Arabidopsis thaliana MSJ1.26 – DNA polymerase V family

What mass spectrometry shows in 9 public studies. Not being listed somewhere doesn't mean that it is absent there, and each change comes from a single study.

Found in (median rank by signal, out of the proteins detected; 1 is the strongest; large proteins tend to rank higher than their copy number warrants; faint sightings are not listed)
- whole plant — rank 2300 of 10000 (1 study)
- mature pollen — rank 1500 of 3700 (1 study)
- seed — rank 3000 of 7800 (1 study)
- seedling — rank 4200 of 6800 (1 study)

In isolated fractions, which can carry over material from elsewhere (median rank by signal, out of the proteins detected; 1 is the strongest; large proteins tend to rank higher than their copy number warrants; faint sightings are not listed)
- inflorescence, nuclei-enriched extract — rank 360 of 3200 (1 study)
- leaf nuclei, nuclear extract — rank 400 of 1600 (1 study)
- cell suspension culture, soluble fraction — rank 1400 of 6000 (1 study)

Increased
- imbibed (48 h) vs after-ripened seeds, monosomal fraction, in seeds of Arabidopsis thaliana accession Col-0: 3.1x (n=3)

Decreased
- imbibed (48 h) vs after-ripened seeds, monosomal fraction, in seeds of Arabidopsis thaliana accession Cvi-0: 5.9x (n=3)
- Cvi-0 vs Col-0, imbibed seeds, monosomal fraction, in seeds of Arabidopsis thaliana accession Cvi-0 vs seeds of Arabidopsis thaliana accession Col-0: 6.1x (n=3)
- Cvi-0 vs Col-0, imbibed seeds, polysomal fraction, in seeds of Arabidopsis thaliana accession Cvi-0 vs seeds of Arabidopsis thaliana accession Col-0: 2.3x (n=3)

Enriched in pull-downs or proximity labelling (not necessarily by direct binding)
- FUL-GFP pull-down vs control anti-GFP IP without FUL-GFP, in anti-GFP immunoprecipitates from nuclei of inflorescence meristems of Arabidopsis thaliana 35S:AP1-GR ap1 cal plants: quantified only in IM FUL-GFP IP (n=2)